== EIF4B Eukaryotic translation initiation factor 4B in Gallus gallus ==

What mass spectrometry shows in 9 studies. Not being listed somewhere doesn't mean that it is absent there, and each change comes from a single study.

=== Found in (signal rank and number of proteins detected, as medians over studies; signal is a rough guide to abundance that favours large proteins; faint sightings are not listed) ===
- chondrogenic micromass culture — #550 of 5900 (1 study)
- bursa of Fabricius (Gallus gallus with Reticuloendotheliosis virus) — #710 of 5600 (1 study)
- brain — #770 of 6300 (1 study)
- DT40 cells — #670 of 4100 (1 study)
- embryonic fibroblasts — #580 of 2300 (1 study)
- liver — #1200 of 5300 (1 study)
- midbrain — #1900 of 5800 (1 study)

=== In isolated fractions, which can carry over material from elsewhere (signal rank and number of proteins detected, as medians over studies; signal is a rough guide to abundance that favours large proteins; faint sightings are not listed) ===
- DT40 cells, chromatin — #780 of 4200 (1 study)

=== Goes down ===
- chondrogenic micromass cultures from chicken embryonic limb bud chondroprogenitor cells | day 15 vs day 1 of chondrogenic culture | 6.1-fold (n=3)
- chondrogenic micromass cultures from chicken embryonic limb bud chondroprogenitor cells | day 6 vs day 1 of chondrogenic culture | quantified only in Day 1 (n=3)

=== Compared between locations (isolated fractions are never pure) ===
- Gallus gallus embryo cells | migrasomes (collagen) vs cell body | 1.9-fold lower (n=3)
- Gallus gallus embryo cells | migrasomes (trypsin) vs cell body | 2-fold lower (n=2)

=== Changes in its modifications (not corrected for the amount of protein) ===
- S169 phosphorylation (A0A1L1RTK9): chicken embryos (blastoderm) | 4 h incubation at 37.8 °C vs diapause | 1.3-fold lower (n=3)
- S562 phosphorylation (A0A1L1RTK9): chicken embryos (blastoderm) | 4 h incubation at 37.8 °C vs diapause | 1.3-fold higher (n=3)